PDIA6 – Protein disulfide-isomerase A6 in Sus scrofa [A0A5G2RA90]

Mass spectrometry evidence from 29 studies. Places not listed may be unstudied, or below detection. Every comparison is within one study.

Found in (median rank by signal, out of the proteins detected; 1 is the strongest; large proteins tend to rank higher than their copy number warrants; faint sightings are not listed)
- pancreas  rank 84 of 6500 (2 studies, 60 to 110)
- pancreatic ductal organoids  rank 160 of 8300 (1 study)
- liver  rank 120 of 3700 (2 studies, 71 to 170)
- IPEC-J2 cells  rank 92 of 2000 (1 study)
- ileum  rank 140 of 3300 (1 study)
- articular cartilage  rank 55 of 520 (1 study)
- breast  rank 110 of 2200 (1 study)
- IPEC-J2 cells (Sus scrofa with Salmonella enterica)  rank 110 of 2100 (1 study)
- endometrium  rank 190 of 5100 (1 study)
- peripheral blood mononuclear cells  rank 170 of 2800 (1 study)
- lung  rank 210 of 4200 (2 studies, 200 to 220)
- anterior pituitary cells  rank 270 of 6400 (1 study)
- granulosa cells  rank 200 of 3100 (1 study)
- distal colon  rank 200 of 3200 (1 study)
- airway leukocytes  rank 180 of 2400 (1 study)
- duodenum  rank 220 of 3500 (1 study)
- jejunum  rank 230 of 3500 (1 study)
- lung lower lobe  rank 240 of 3200 (1 study)
- lung  rank 280 of 4600 (1 study)
- lung upper lobe  rank 240 of 2900 (1 study)
- stomach pylorus  rank 260 of 3000 (1 study)
- stomach fundus  rank 230 of 2400 (1 study)
- left atrium  rank 350 of 5200 (1 study)
- proximal colon  rank 330 of 3500 (1 study)
- right atrium  rank 440 of 5200 (1 study)
- cecum  rank 380 of 3500 (1 study)
- right ventricle  rank 480 of 5000 (1 study)
- left ventricle  rank 500 of 5000 (1 study)
- cerebral cortex  rank 540 of 4600 (1 study)
- longissimus dorsi muscle  rank 590 of 5100 (1 study)
- kidney  rank 500 of 3300 (1 study)
- glomerulus  rank 320 of 1400 (1 study)
- heart left ventricle  rank 490 of 2400 (2 studies, 410 to 570)
- caudate nucleus  rank 870 of 5100 (1 study)
- heart  rank 700 of 2400 (1 study)
- fermented sausage (Sus scrofa with Lactococcus lactis)  rank 670 of 1900 (1 study)
- skeletal muscle  rank 910 of 3000 (1 study)
- blood plasma  rank 590 of 1000 (1 study)

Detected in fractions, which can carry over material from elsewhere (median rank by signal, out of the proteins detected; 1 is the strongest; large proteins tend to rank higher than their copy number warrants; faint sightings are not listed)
- breast, decellularized extracellular matrix  rank 130 of 1300 (1 study)
- liver, cytosol  rank 250 of 1300 (1 study)
- kidney, cytosol  rank 360 of 1600 (1 study)

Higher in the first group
- Duchenne muscular dystrophy model (DMD exon 52 deletion) vs wild type [skeletal muscle (tibialis cranialis) of 3.5-month-old pigs]: 1.9× (n=3)

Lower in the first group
- 6 months vs 0 months old, large-body Lijiang pigs [longissimus dorsi muscle of large-body Lijiang pigs]: 1.5× (n=3)